## phosphopyruvate hydratase (Eno1-ps20) in Rattus norvegicus

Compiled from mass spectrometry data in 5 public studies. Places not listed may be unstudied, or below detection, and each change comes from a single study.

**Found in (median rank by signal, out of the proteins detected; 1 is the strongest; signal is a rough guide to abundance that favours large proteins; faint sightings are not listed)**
  INS-1E cells | #38 of 10000 (1 study)
  bone marrow mesenchymal stromal cells | #180 of 7300 (1 study)
  PC12 cells | #1100 of 3900 (1 study)

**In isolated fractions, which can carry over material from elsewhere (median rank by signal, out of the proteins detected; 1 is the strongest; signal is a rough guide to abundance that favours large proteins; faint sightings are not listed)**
  INS-1E cells, cytoplasm | #34 of 6800 (1 study)
  liver, microsomes | #610 of 5400 (1 study)
  INS-1E cells, nucleus | #2100 of 9300 (1 study)

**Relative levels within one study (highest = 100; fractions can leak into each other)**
  fractions of INS-1E cells: cytoplasm 100, whole 34, nucleus 1, membranes 1

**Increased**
  6 h after oleic acid vs before treatment — lung tissue of rats — 1.9-fold (n=3)

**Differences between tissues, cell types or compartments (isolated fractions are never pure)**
  membrane fraction vs total lysate — Rattus norvegicus INS-1E cells — 84-fold lower (n=3)
  nucleus vs total lysate — Rattus norvegicus INS-1E cells — 52-fold lower (n=3)